== Proteasome chaperone 4 (POC4) in Saccharomyces cerevisiae ==

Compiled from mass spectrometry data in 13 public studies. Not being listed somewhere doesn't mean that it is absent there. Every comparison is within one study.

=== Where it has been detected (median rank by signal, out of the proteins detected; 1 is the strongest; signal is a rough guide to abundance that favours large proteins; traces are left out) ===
- cultured cells  #1900 of 4000 (11 studies, middle half 1800 to 2400)

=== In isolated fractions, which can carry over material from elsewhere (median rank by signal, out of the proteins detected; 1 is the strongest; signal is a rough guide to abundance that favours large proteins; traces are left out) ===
- cultured cells, cytosol  #600 of 2600 (1 study)
- cultured cells, nucleus  #750 of 3300 (1 study)

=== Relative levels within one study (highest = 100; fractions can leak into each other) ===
- fractions of cultured cells: cytosol 100

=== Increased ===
- nitrogen limitation (C/N 30) vs carbon limitation, in Saccharomyces cerevisiae chemostat cultures at dilution rate 0.2 per hour: 1.6x (n=2)
- nitrogen limitation (C/N 50) vs carbon limitation, in Saccharomyces cerevisiae chemostat cultures at dilution rate 0.2 per hour: 2.1x (n=2)
- nitrogen limitation (C/N 115) vs carbon limitation, in Saccharomyces cerevisiae chemostat cultures at dilution rate 0.2 per hour: 2.2x (n=2)
- desiccated and rehydrated soluble fraction vs total lysate, in clarified lysate of Saccharomyces cerevisiae BY4742 cells from log-phase culture: 1.7x (n=3)

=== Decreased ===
- 8 mM DTT (2 h) vs untreated, in whole-cell homogenate of Saccharomyces cerevisiae (strain SSY122) cells grown in SCD medium: quantified only in untreated (n=3)
- 2 ug/ml tunicamycin (3 h) vs untreated, in whole-cell homogenate of Saccharomyces cerevisiae (strain SSY122) cells grown in SCD medium: 2x (n=3)
- prior heat shock vs no heat shock, 1 h glucose starvation, in haploid Saccharomyces cerevisiae cells grown in SCD medium: 1.7x (n=4)